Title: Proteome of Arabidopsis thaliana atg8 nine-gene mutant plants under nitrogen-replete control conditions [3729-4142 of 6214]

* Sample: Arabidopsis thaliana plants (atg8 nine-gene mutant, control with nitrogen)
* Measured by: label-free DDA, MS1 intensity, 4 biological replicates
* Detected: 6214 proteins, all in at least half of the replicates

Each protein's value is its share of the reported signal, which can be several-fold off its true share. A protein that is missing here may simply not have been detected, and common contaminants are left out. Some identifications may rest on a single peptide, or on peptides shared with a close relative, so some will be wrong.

* At2g39710, Uncharacterized protein At2g39710  6.9 ppm
* At4g37660, AT4g37660/F19F18_150  6.9 ppm
* CLC-A, Chloride channel protein CLC-a  6.9 ppm
* LPCAT1, Lysophospholipid acyltransferase 1  6.9 ppm
* PAS1, Peptidyl-prolyl cis-trans isomerase PASTICCINO1  6.9 ppm
* DRMH1, Dormancy-associated protein homolog 1  6.9 ppm
* CYP72A13, Cytochrome P450 72A13  6.9 ppm
* DEGP9, Protease Do-like 9  6.9 ppm
* AL6, PHD finger protein ALFIN-LIKE 6  6.9 ppm
* PMI1, Protein PLASTID MOVEMENT IMPAIRED 1  6.9 ppm
* At2g16460, Uncharacterized protein  6.9 ppm
* At2g32170, Uncharacterized protein At2g32170  6.8 ppm
* GNL1, ARF guanine-nucleotide exchange factor GNL1  6.8 ppm
* PCN, WD repeat-containing protein PCN  6.8 ppm
* BOLA2, Protein BOLA2  6.8 ppm
* PES1, Phytyl ester synthase 1, chloroplastic  6.8 ppm
* At1g33680, KH domain-containing protein  6.8 ppm
* CRR7, Protein CHLORORESPIRATORY REDUCTION 7, chloroplastic  6.8 ppm
* At3g54130, Ataxin-3 homolog  6.8 ppm
* PDX2, Probable pyridoxal 5'-phosphate synthase subunit PDX2  6.8 ppm
* At3g51270, Serine/threonine-protein kinase RIO2  6.8 ppm
* MSD2, Superoxide dismutase [Mn] 2, mitochondrial  6.8 ppm
* At5g07340, Calnexin homolog 2  6.8 ppm
* CML50, Probable calcium-binding protein CML50  6.7 ppm
* At3g52760, Protein YIP  6.7 ppm
* SEC10a, Exocyst complex component SEC10a  6.7 ppm
* O3L4, Protein OXIDATIVE STRESS 3 LIKE 4  6.7 ppm
* GCS2, Alpha-glucosidase 2  6.7 ppm
* At2g01220, Uncharacterized protein At2g01220  6.7 ppm
* RAR1, Cysteine and histidine-rich domain-containing protein RAR1  6.7 ppm
* At4g31460, Large ribosomal subunit protein bL28m  6.7 ppm
* AT2G32180.1, plastid transcriptionally active 18  6.7 ppm
* CER26, Protein ECERIFERUM 26  6.7 ppm
* AT2G34430.1, light-harvesting chlorophyll-protein complex II subunit B1, LIGHT-HARVESTING CHLOROPHYLL-PROTEIN COMPLEX II SUBUNIT B1  6.7 ppm
* UGT75C1, UDP-glycosyltransferase 75C1  6.7 ppm
* At1g03250, R3H domain protein  6.7 ppm
* AT1G09850.1, xylem bark cysteine peptidase 3  6.7 ppm
* OEP61, Outer envelope protein 61  6.7 ppm
* PSD3, Phosphatidylserine decarboxylase proenzyme 3  6.7 ppm
* TAP46, PP2A regulatory subunit TAP46  6.7 ppm
* At3g28700, Protein arginine methyltransferase NDUFAF7  6.6 ppm
* At4g14100, Uncharacterized protein At4g14100  6.6 ppm
* KCS5, 3-ketoacyl-CoA synthase 5  6.6 ppm
* At1g52510, (thale cress) hypothetical protein  6.6 ppm
* RH47, DEAD-box ATP-dependent RNA helicase 47, mitochondrial  6.6 ppm
* At3g26380, Alpha-galactosidase  6.6 ppm
* At2g36835, (thale cress) hypothetical protein  6.6 ppm
* PEX4, Protein PEROXIN-4  6.6 ppm
* At1g55980, FAD/NAD(P)-binding oxidoreductase family protein  6.6 ppm
* BGLU46, Beta-glucosidase 46  6.6 ppm
* BDX, Protein BIIDXI  6.6 ppm
* AT5G47680.1, tRNA modification 10  6.6 ppm
* At2g23370, Cyclin delta-3  6.6 ppm
* At3g48140, (thale cress) hypothetical protein  6.6 ppm
* FAR1, Fatty acyl-CoA reductase 1  6.6 ppm
* SBT1.5, Subtilisin-like protease SBT1.5  6.5 ppm
* At3g46630, Uncharacterized protein  6.5 ppm
* RPS17D, Small ribosomal subunit protein eS17w  6.5 ppm
* BCAT2, Branched-chain-amino-acid aminotransferase 2, chloroplastic  6.5 ppm
* VPS36, Vacuolar protein sorting-associated protein 36  6.5 ppm
* U1A, U1 small nuclear ribonucleoprotein A  6.5 ppm
* HMGB5, High mobility group B protein 5  6.5 ppm
* RPT6B, 26S proteasome regulatory subunit 8 homolog B  6.5 ppm
* GET3D, ATPase GET3D, chloroplastic  6.5 ppm
* HIR2, Hypersensitive-induced response protein 2  6.5 ppm
* WDR55, WD repeat-containing protein 55  6.5 ppm
* At5g11330, FAD-binding domain-containing protein  6.5 ppm
* At1g73180, Eukaryotic translation initiation factor 2A  6.5 ppm
* PDE338, Protein PIGMENT DEFECTIVE 338, chloroplastic  6.5 ppm
* CDC48E, Cell division control protein 48 homolog E  6.5 ppm
* TOL2, TOM1-like protein 2  6.5 ppm
* XYN5, Endo-1,4-beta-xylanase 5  6.5 ppm
* At3g03610, (thale cress) hypothetical protein  6.4 ppm
* ACER, Alkaline ceramidase  6.4 ppm
* ndhM, NAD(P)H-quinone oxidoreductase subunit M, chloroplastic  6.4 ppm
* COG6, Conserved oligomeric Golgi complex subunit 6  6.4 ppm
* CPSF100, Cleavage and polyadenylation specificity factor subunit 2  6.4 ppm
* BOLA1, Protein BOLA1, chloroplastic  6.4 ppm
* NRPA2, DNA-directed RNA polymerase I subunit 2  6.4 ppm
* KCS19, 3-ketoacyl-CoA synthase 19  6.4 ppm
* At5g49555, Pyridine nucleotide-disulfide oxidoreductase domain-containing protein 2  6.4 ppm
* At3g20230, Ribosomal L18p/L5e family protein  6.4 ppm
* At3g46100, Histidine--tRNA ligase, chloroplastic/mitochondrial  6.4 ppm
* AHA3, ATPase 3, plasma membrane-type  6.4 ppm
* EXO70A1, Exocyst complex component EXO70A1  6.4 ppm
* MTV1, Protein MODIFIED TRANSPORT TO THE VACUOLE 1  6.3 ppm
* RANGAP2, RAN GTPase-activating protein 2  6.3 ppm
* At3g19340, Aminopeptidase (DUF3754)  6.3 ppm
* At1g53430, Probable LRR receptor-like serine/threonine-protein kinase At1g53430  6.3 ppm
* ABCG32, ABC transporter G family member 32  6.3 ppm
* At5g20550, (thale cress) hypothetical protein  6.3 ppm
* CAT9, Cationic amino acid transporter 9, chloroplastic  6.3 ppm
* At1g18720, At1g18720/F6A14_17  6.3 ppm
* KIN14B, Kinesin-like protein KIN-14B  6.3 ppm
* At4g22285, Ubiquitin C-terminal hydrolases superfamily protein  6.3 ppm
* AIG2LC, AIG2-like protein C  6.3 ppm
* SMD3A, Small nuclear ribonucleoprotein SmD3a  6.3 ppm
* AT3G23760.1, Transferring glycosyl group transferase  6.3 ppm
* At4g25620, At4g25620  6.3 ppm
* SIA1, Sialyltransferase-like protein 1  6.2 ppm
* SCL5, Scarecrow-like protein 5  6.2 ppm
* At1g05270, (thale cress) hypothetical protein  6.2 ppm
* CATHB2, Cathepsin B-like protease 2  6.2 ppm
* At4g25680, PPPDE domain-containing protein  6.2 ppm
* JAL5, Jacalin-related lectin 5  6.2 ppm
* At5g48335, At5g48335  6.2 ppm
* MFDX2, Adrenodoxin-like protein 2, mitochondrial  6.2 ppm
* ChiC, Class V chitinase  6.2 ppm
* CID6, Polyadenylate-binding protein-interacting protein 6  6.2 ppm
* At1g49140, NADH dehydrogenase [ubiquinone] 1 beta subcomplex subunit 10-A  6.1 ppm
* At4g09012, Mitochondrial ribosomal protein L27  6.1 ppm
* PAL4, Phenylalanine ammonia-lyase 4  6.1 ppm
* At3g07690, Glycerol-3-phosphate dehydrogenase [NAD(+)] At3g07690, cytosolic  6.1 ppm
* At2g25430, Putative clathrin assembly protein At2g25430  6.1 ppm
* AT1G05240.1, Pathogenesis related 9  6.1 ppm
* PBC2, Proteasome subunit beta type-3-B  6.1 ppm
* KIN14A, Kinesin-like protein KIN-14A  6.1 ppm
* At1g28660, GDSL esterase/lipase At1g28660  6.1 ppm
* PER3, Peroxidase 3  6.1 ppm
* MPK8, Mitogen-activated protein kinase 8  6.1 ppm
* ACA11, Putative calcium-transporting ATPase 11, plasma membrane-type  6.1 ppm
* PDC1, Pyruvate decarboxylase 1  6.1 ppm
* At1g65220, W2 domain-containing protein  6.1 ppm
* At5g08650, Translation factor GUF1 homolog, chloroplastic  6.1 ppm
* P4H4, Probable prolyl 4-hydroxylase 4  6.1 ppm
* At4g30330, PORCUPINE LIKE, Sm protein E2  6.1 ppm
* At3g13060, evolutionarily conserved C-terminal region 5  6.1 ppm
* At3g45310, Thiol protease aleurain-like  6.1 ppm
* AT5G65530.1, Arabidopsis receptor-like cytoplasmic kinase AtRLCK VI_A3  6 ppm
* PDR2, Probable manganese-transporting ATPase PDR2  6 ppm
* At2g07725, Large ribosomal subunit protein uL5m  6 ppm
* AT5G62350.1  6 ppm
* At3g62790, NADH dehydrogenase [ubiquinone] iron-sulfur protein 5-B  6 ppm
* AGD12, ADP-ribosylation factor GTPase-activating protein AGD12  6 ppm
* At5g24460, Uncharacterized protein  6 ppm
* At1g76050, RNA pseudouridine synthase 2, chloroplastic  6 ppm
* ACA2, Calcium-transporting ATPase 2, plasma membrane-type  6 ppm
* RD29A, Low-temperature-induced 78 kDa protein  6 ppm
* At3g62580, Late embryogenesis abundant protein (LEA) family protein  6 ppm
* At1g48440, Endoplasmic reticulum transmembrane protein  5.9 ppm
* At4g18970, GDSL esterase/lipase At4g18970  5.9 ppm
* At3g07670, Rubisco methyltransferase family protein  5.9 ppm
* At3g13560, Glucan endo-1,3-beta-glucosidase 4  5.9 ppm
* ADF7, Actin-depolymerizing factor 7  5.9 ppm
* EXO84B, Exocyst complex component EXO84B  5.9 ppm
* At1g10310, NADPH-dependent pterin aldehyde reductase  5.9 ppm
* At5g02940, Putative ion channel POLLUX-like 1  5.9 ppm
* At5g38940, Germin-like protein subfamily 1 member 11  5.9 ppm
* ORRM2, Organelle RRM domain-containing protein 2, mitochondrial  5.9 ppm
* ACP2, Acyl carrier protein 2, chloroplastic  5.9 ppm
* At2g04650, KONJAC 2  5.9 ppm
* At5g63100, S-adenosyl-L-methionine-dependent methyltransferases superfamily protein  5.9 ppm
* At2g34357, ARM repeat superfamily protein  5.9 ppm
* RABD1, Ras-related protein RABD1  5.9 ppm
* At2g45180, At2g45180  5.9 ppm
* TPC1, Two pore calcium channel protein 1  5.8 ppm
* DPMS1, Dolichol-phosphate mannosyltransferase subunit 1  5.8 ppm
* CYP97C1, Carotene epsilon-monooxygenase, chloroplastic  5.8 ppm
* GEBPL, GLABROUS1 enhancer-binding protein-like  5.8 ppm
* At4g01400, Pentatricopeptide repeat-containing protein At4g01400, mitochondrial  5.8 ppm
* FTSZ2-2, Cell division protein FtsZ homolog 2-2, chloroplastic  5.8 ppm
* GPAT9, Glycerol-3-phosphate acyltransferase 9  5.8 ppm
* SDH2-2, Succinate dehydrogenase [ubiquinone] iron-sulfur subunit 2, mitochondrial  5.8 ppm
* At5g45160, Protein ROOT HAIR DEFECTIVE 3 homolog 2  5.8 ppm
* VHA-d2, V-type proton ATPase subunit d2  5.8 ppm
* APT3, Adenine phosphoribosyltransferase 3  5.8 ppm
* APUM24, Pumilio homolog 24  5.7 ppm
* At1g07310, Calcium-dependent lipid-binding (CaLB domain) family protein  5.7 ppm
* At1g33780, Electron transporter, putative (DUF179)  5.7 ppm
* CDC48D, Cell division control protein 48 homolog D  5.7 ppm
* PORC, Protochlorophyllide reductase C, chloroplastic  5.7 ppm
* RABA2D, Ras-related protein RABA2d  5.7 ppm
* AT4G38350.2, Niemann-Pick disease type C1-2  5.7 ppm
* At4g02480, Uncharacterized protein At4g02480  5.7 ppm
* At5g26110, non-specific serine/threonine protein kinase  5.7 ppm
* AT5G39690.1, NAC domain containing protein 93  5.7 ppm
* PUX7, Plant UBX domain-containing protein 7  5.7 ppm
* VHA-E3, V-type proton ATPase subunit E3  5.7 ppm
* At1g14170, F7A19.25 protein  5.7 ppm
* At1g47380, Probable protein phosphatase 2C 12  5.7 ppm
* HIR1, Hypersensitive-induced response protein 1  5.7 ppm
* MIA40, Mitochondrial intermembrane space import and assembly protein 40 homolog  5.7 ppm
* At2g44790, Uclacyanin-2  5.7 ppm
* CDC5, Cell division cycle 5-like protein  5.7 ppm
* At2g15320, Leucine-rich repeat (LRR) family protein  5.7 ppm
* ABCB4, ABC transporter B family member 4  5.6 ppm
* At2g25355, Ribosomal RNA-processing protein 40  5.6 ppm
* GSTU24, Glutathione S-transferase U24  5.6 ppm
* CpNIFS3, Probable L-cysteine desulfhydrase, chloroplastic  5.6 ppm
* COG5, Conserved oligomeric Golgi complex subunit 5  5.6 ppm
* At3g46220, E3 UFM1-protein ligase 1 homolog  5.6 ppm
* RBG4, Glycine-rich RNA-binding protein 4, mitochondrial  5.6 ppm
* At2g03430, Putative ankyrin  5.6 ppm
* At1g06060, LisH and RanBPM domains containing protein  5.6 ppm
* PCK2, Phosphoenolpyruvate carboxykinase (ATP) 2  5.6 ppm
* PNM1, Small ribosomal subunit protein mL104 (rPPR9)  5.6 ppm
* At3g63260, non-specific serine/threonine protein kinase  5.6 ppm
* DMR6, Protein DOWNY MILDEW RESISTANCE 6  5.6 ppm
* ENODL19, Early nodulin-like protein 19  5.6 ppm
* GRV2, DnaJ homolog subfamily C GRV2  5.6 ppm
* At5g11280, (thale cress) hypothetical protein  5.6 ppm
* AT1G19140.2  5.6 ppm
* At1g14620, Large ribosomal subunit protein mL46  5.5 ppm
* SIP2-1, Probable aquaporin SIP2-1  5.5 ppm
* HXK2, Hexokinase-2  5.5 ppm
* At1g11300, G-type lectin S-receptor-like serine/threonine-protein kinase At1g11300  5.5 ppm
* LIP5, Protein HOMOLOG OF MAMMALIAN LYST-INTERACTING PROTEIN 5  5.5 ppm
* Mge1, GrpE protein homolog 1, mitochondrial  5.5 ppm
* CRC, 12S seed storage protein CRC  5.5 ppm
* RFC4, Replication factor C subunit 4  5.5 ppm
* PES, Pescadillo homolog  5.5 ppm
* At4g08310, AT4G08310 protein  5.5 ppm
* SH3P2, SH3 domain-containing protein 2  5.5 ppm
* SVR1, Putative ribosomal large subunit pseudouridine synthase SVR1, chloroplastic  5.4 ppm
* CID4, Polyadenylate-binding protein-interacting protein 4  5.4 ppm
* PUB4, U-box domain-containing protein 4  5.4 ppm
* GSTU25, Glutathione S-transferase U25  5.4 ppm
* At3g07810, Putative RNA-binding protein  5.4 ppm
* At2g18850, Uncharacterized protein At2g18850  5.4 ppm
* RPL26B, Large ribosomal subunit protein uL24y  5.4 ppm
* At4g16180, Uncharacterized protein  5.4 ppm
* ATJ10, Chaperone protein dnaJ 10  5.4 ppm
* ASG2, Protein ALTERED SEED GERMINATION 2  5.4 ppm
* CLPF, Clp protease adapter protein ClpF, chloroplastic  5.4 ppm
* FDC2, Ferredoxin C 2, chloroplastic  5.4 ppm
* At4g29590, S-adenosyl-L-methionine-dependent methyltransferases superfamily protein  5.4 ppm
* At3g02220, Small acidic-like protein  5.4 ppm
* UGT89A2, UDP-glycosyltransferase 89A2  5.4 ppm
* At5g12190, Splicing factor 3B subunit 6-like protein  5.4 ppm
* At1g43860, At1g43860  5.4 ppm
* At5g16940, Carbon-sulfur lyase  5.4 ppm
* At1g20540, Transducin/WD40 repeat-like superfamily protein  5.4 ppm
* SDHAF2, Succinate dehydrogenase assembly factor 2, mitochondrial  5.4 ppm
* RFS2, Probable galactinol--sucrose galactosyltransferase 2  5.4 ppm
* At1g57770, FAD/NAD(P)-binding oxidoreductase family protein  5.3 ppm
* APR2, 5'-adenylylsulfate reductase 2, chloroplastic  5.3 ppm
* IMK2, Probably inactive leucine-rich repeat receptor-like protein kinase IMK2  5.3 ppm
* AK2, Aspartokinase 2, chloroplastic  5.3 ppm
* At5g57120, Srp40 C-terminal domain-containing protein  5.3 ppm
* IPS2, Inositol-3-phosphate synthase isozyme 2  5.3 ppm
* At5g03905, Iron-sulfur assembly protein IscA-like 2, mitochondrial  5.3 ppm
* CFM3A, CRM-domain containing factor CFM3A, chloroplastic/mitochondrial  5.3 ppm
* RMD5, Protein RMD5 homolog  5.3 ppm
* At1g08050, T6D22.13  5.3 ppm
* At4g32605, AT4G32605 protein  5.3 ppm
* TRM112A, Multifunctional methyltransferase subunit TRM112 homolog A  5.3 ppm
* KTI12, Protein KTI12 homolog  5.3 ppm
* NUDT6, Nudix hydrolase 6  5.3 ppm
* PAE1, Proteasome subunit alpha type-5-A  5.3 ppm
* At3g02710, ARM repeat superfamily protein  5.3 ppm
* At1g27150, T7N9.21  5.3 ppm
* At4g08960, Serine/threonine-protein phosphatase 2A activator  5.2 ppm
* At3g19950, E3 ubiquitin-protein ligase RING1-like  5.2 ppm
* At3g53630, GUN1-INTERACTING PROTEIN 1  5.2 ppm
* TET3, Tetraspanin-3  5.2 ppm
* At3g15810, Protein LURP-one-related 12  5.2 ppm
* STR11, Rhodanese-like domain-containing protein 11, chloroplastic  5.2 ppm
* REC3, Protein REDUCED CHLOROPLAST COVERAGE 3  5.2 ppm
* GSTU10, Glutathione S-transferase U10  5.2 ppm
* At5g64380, fructose-bisphosphatase  5.2 ppm
* APC7, Anaphase-promoting complex subunit 7  5.2 ppm
* At4g33110, S-adenosyl-L-methionine-dependent methyltransferases superfamily protein  5.2 ppm
* VHA-a2, V-type proton ATPase subunit a2  5.2 ppm
* PGIP1, Polygalacturonase inhibitor 1  5.2 ppm
* HAG2, Histone acetyltransferase type B catalytic subunit  5.2 ppm
* At4g13350, NSP (nuclear shuttle protein)-interacting GTPase  5.2 ppm
* DUT, Deoxyuridine 5'-triphosphate nucleotidohydrolase  5.2 ppm
* CALS10, Callose synthase 10  5.2 ppm
* AUG6, AUGMIN subunit 6  5.2 ppm
* COG1, Conserved oligomeric Golgi complex subunit 1  5.2 ppm
* IPK2a, Inositol polyphosphate multikinase alpha  5.1 ppm
* IPT9, tRNA dimethylallyltransferase 9  5.1 ppm
* At3g06040, Ribosomal protein L12/ ATP-dependent Clp protease adaptor protein ClpS family protein  5.1 ppm
* SNX2A, Sorting nexin 2A  5.1 ppm
* At3g07660, Flocculation protein (DUF1296)  5.1 ppm
* At4g33500, Probable protein phosphatase 2C 62  5.1 ppm
* At2g28360, SIT4 phosphatase-associated family protein  5.1 ppm
* At2g32600, At2g32600/T26B15.16  5.1 ppm
* At5g58100, Transmembrane protein  5.1 ppm
* At2g30170, Probable protein phosphatase 2C 26  5.1 ppm
* BET11, Bet1-like SNARE 1-1  5.1 ppm
* PRDA1, Protein PEP-RELATED DEVELOPMENT ARRESTED 1, chloroplastic  5.1 ppm
* RER1B, Protein RER1B  5.1 ppm
* GAE6, UDP-glucuronate 4-epimerase 6  5.1 ppm
* AT5G17270.1  5.1 ppm
* At1g20430, Uncharacterized protein  5.1 ppm
* At1g72170, MICOS complex subunit Mic10  5.1 ppm
* CSN6B, COP9 signalosome complex subunit 6b  5.1 ppm
* HRD3A, ERAD-associated E3 ubiquitin-protein ligase component HRD3A  5.1 ppm
* YLS8, Thioredoxin-like protein YLS8  5 ppm
* ABCG30, ABC transporter G family member 30  5 ppm
* At1g30730, Berberine bridge enzyme-like 11  5 ppm
* HTR4, Histone H3.3  5 ppm
* At1g15270, Uncharacterized protein At1g15270  5 ppm
* PECT1, Ethanolamine-phosphate cytidylyltransferase  5 ppm
* TOL6, TOM1-like protein 6  5 ppm
* At1g74770, Zinc finger protein BRUTUS-like At1g74770  5 ppm
* SARD4, Protein SAR DEFICIENT 4  5 ppm
* VHA-c''2, V-type proton ATPase subunit c''2  5 ppm
* AT5G16660.1  5 ppm
* SYP32, Syntaxin-32  5 ppm
* KPHMT2, 3-methyl-2-oxobutanoate hydroxymethyltransferase 2, mitochondrial  5 ppm
* At1g23280, Protein MAK16 homolog  5 ppm
* At1g71500, PhotoSystem B protein 33, Light-harvesting-like 8  4.9 ppm
* CBSCBSPB1, CBS domain-containing protein CBSCBSPB1  4.9 ppm
* RNR1, Ribonuclease II, chloroplastic/mitochondrial  4.9 ppm
* TRX1, Thioredoxin H1  4.9 ppm
* TIC56, Protein TIC 56, chloroplastic  4.9 ppm
* At1g15810, Small ribosomal subunit protein uS15c  4.9 ppm
* UPF2, Regulator of nonsense transcripts UPF2  4.9 ppm
* At4g32960, BRISC and BRCA1-A complex member 1  4.9 ppm
* PGR3, Pentatricopeptide repeat-containing protein At4g31850, chloroplastic  4.9 ppm
* OPR2, 12-oxophytodienoate reductase 2  4.9 ppm
* RRP41, Exosome complex component RRP41 homolog  4.9 ppm
* At4g01990, Pentatricopeptide repeat-containing protein At4g01990, mitochondrial  4.9 ppm
* At3g33530, Transducin family protein / WD-40 repeat family protein  4.9 ppm
* At3g19870, AP-5 complex subunit beta-like protein  4.9 ppm
* SQS1, Squalene synthase 1  4.9 ppm
* PEP7, Elicitor peptide 7  4.9 ppm
* CDKF-1, Cyclin-dependent kinase F-1  4.9 ppm
* At1g78800, Alpha-1,3/1,6-mannosyltransferase ALG2  4.9 ppm
* At3g52155, Uncharacterized protein At3g52155, chloroplastic  4.9 ppm
* At4g08320, tetratricopeptide repeat 8  4.9 ppm
* ISA2, Isoamylase 2, chloroplastic  4.9 ppm
* At5g61220, (thale cress) hypothetical protein  4.9 ppm
* PETJ, Cytochrome c6, chloroplastic  4.9 ppm
* TFCE, Tubulin-folding cofactor E  4.9 ppm
* PUX11, Plant UBX domain-containing protein 11  4.9 ppm
* SMD1B, Small nuclear ribonucleoprotein SmD1b  4.9 ppm
* CRA1, 12S seed storage protein CRA1  4.9 ppm
* RPS2D, Small ribosomal subunit protein uS5w  4.8 ppm
* At1g53900, Translation initiation factor eIF2B subunit alpha  4.8 ppm
* SBT4.12, Subtilisin-like protease SBT4.12  4.8 ppm
* POT4, Potassium transporter 4  4.8 ppm
* RNR2A, Ribonucleoside-diphosphate reductase small chain A  4.8 ppm
* PP2A3, Serine/threonine-protein phosphatase PP2A-3 catalytic subunit  4.8 ppm
* FKBP17-2, Peptidyl-prolyl cis-trans isomerase FKBP17-2, chloroplastic  4.8 ppm
* SEC3A, Exocyst complex component SEC3A  4.8 ppm
* VAMP714, Vesicle-associated membrane protein 714  4.8 ppm
* At5g27390, PsbP C-terminal domain-containing protein  4.8 ppm
* PUB13, U-box domain-containing protein 13  4.8 ppm
* RABA1D, Ras-related protein RABA1d  4.8 ppm
* At1g76760, Thioredoxin Y1, chloroplastic  4.8 ppm
* MOS4, Pre-mRNA-splicing factor SPF27 homolog  4.8 ppm
* At1g15230, Uncharacterized protein  4.8 ppm
* At4g24730, Manganese-dependent ADP-ribose/CDP-alcohol diphosphatase  4.8 ppm
* At3g02900, Low-density receptor-like protein  4.8 ppm
* At1g35190, Fe2OG dioxygenase domain-containing protein  4.8 ppm
* At5g65490, Protein ecdysoneless homolog  4.8 ppm
* At2g36360, AT2G36360 protein  4.7 ppm
* At3g05130, Uncharacterized protein  4.7 ppm
* RHIP1, RGS1-HXK1-interacting protein 1  4.7 ppm
* At2g30880, Uncharacterized protein At2g30880  4.7 ppm
* AT3G06670.2, PLATINUM SENSITIVE 2 LIKE, Suppressor of MEK 1  4.7 ppm
* At2g25220, Protein kinase superfamily protein  4.7 ppm
* At3g25150, AT3g25150/MJL12_9  4.7 ppm
* At1g03900, Uncharacterized protein At1g03900  4.7 ppm
* RH6, DEAD-box ATP-dependent RNA helicase 6  4.7 ppm
* SRC2, Protein SRC2 homolog  4.7 ppm
* AAC3, ADP,ATP carrier protein 3, mitochondrial  4.7 ppm
* PDS5C, Sister chromatid cohesion protein PDS5 homolog C  4.7 ppm
* CESA3, Cellulose synthase A catalytic subunit 3 [UDP-forming]  4.7 ppm
* At4g02290, Endoglucanase 17  4.7 ppm
* BT1, Adenine nucleotide transporter BT1, chloroplastic/mitochondrial  4.7 ppm
* UGT76C1, UDP-glycosyltransferase 76C1  4.7 ppm
* UGT71C3, UDP-glycosyltransferase 71C3  4.7 ppm
* PLR3, Probable pinoresinol-lariciresinol reductase 3  4.7 ppm
* At3g50300, HXXXD-type acyl-transferase family protein  4.7 ppm
* NIH, DExH-box ATP-dependent RNA helicase DExH2  4.7 ppm
* At1g04190, tetratricopeptide repeat 3  4.6 ppm
* VPS24-1, Vacuolar protein sorting-associated protein 24 homolog 1  4.6 ppm
* LSM6A, Sm-like protein LSM6A  4.6 ppm
* BON2, Protein BONZAI 2  4.6 ppm
* PLP1, Patatin-like protein 1  4.6 ppm
* At5g04267, Uncharacterized protein  4.6 ppm
* At1g24610, (thale cress) hypothetical protein  4.6 ppm
* AHP5, Histidine-containing phosphotransfer protein 5  4.6 ppm
* NUA, Nuclear-pore anchor  4.6 ppm
* At1g16270, B4 Raf-like protein kinase  4.6 ppm
* MORF6, Multiple organellar RNA editing factor 6, mitochondrial  4.6 ppm
* At3g11402, Cysteine/Histidine-rich C1 domain family protein  4.6 ppm
* AGM1, Arabinogalactan O-methyltransferase 1  4.6 ppm
* At2g01630, Glucan endo-1,3-beta-glucosidase 3  4.6 ppm
* BSK1, Serine/threonine-protein kinase BSK1  4.6 ppm
* At3g57990, Uncharacterized protein  4.6 ppm
* AT5G17910.3  4.6 ppm
* PLDALPHA2, Phospholipase D alpha 2  4.6 ppm
* HSFA1A, Heat stress transcription factor A-1a  4.6 ppm
* PYRR, Riboflavin biosynthesis protein PYRR, chloroplastic  4.5 ppm
* DIR23, Dirigent protein 23  4.5 ppm
* At1g04800, At1g04800  4.5 ppm
* TTG1, Protein TRANSPARENT TESTA GLABRA 1  4.5 ppm
* DBR1, Lariat debranching enzyme  4.5 ppm
* FATA, Oleoyl-acyl carrier protein thioesterase 1, chloroplastic  4.5 ppm
* HEN2, DExH-box ATP-dependent RNA helicase DExH10  4.5 ppm
* CBC2, Serine/threonine-protein kinase 52  4.5 ppm
* At3g07570, Cytochrome b561 and DOMON domain-containing protein At3g07570  4.5 ppm
* AT1G49400.1, embryo defective 1129  4.5 ppm
* YBEY, Endoribonuclease YBEY, chloroplastic  4.5 ppm
* TMN8, Transmembrane 9 superfamily member 8  4.5 ppm
* TIC100, Protein TIC 100  4.5 ppm
* At3g18410, NADH dehydrogenase [ubiquinone] 1 beta subcomplex subunit 10-B  4.5 ppm
* At3g32930, 6,7-dimethyl-8-ribityllumazine synthase  4.5 ppm
* At2g23390, Uncharacterized protein  4.5 ppm
* At5g27760, HYPOXIA-INDUCED GENE DOMAIN 2  4.5 ppm
* At5g65840, Thioredoxin superfamily protein  4.5 ppm
* RH51, DEAD-box ATP-dependent RNA helicase 51  4.5 ppm
* DRM1, Dormancy-associated protein 1  4.5 ppm
* AXL1, NEDD8-activating enzyme E1 regulatory subunit AXL  4.5 ppm
* AT3G18035.1  4.5 ppm
* GALAK, Galacturonokinase  4.5 ppm
* At4g12300, cytochrome P450, family 706, subfamily A, polypeptide 4  4.5 ppm
* ATJ2, Chaperone protein dnaJ 2  4.4 ppm
* At1g21660, AT1G21660 protein  4.4 ppm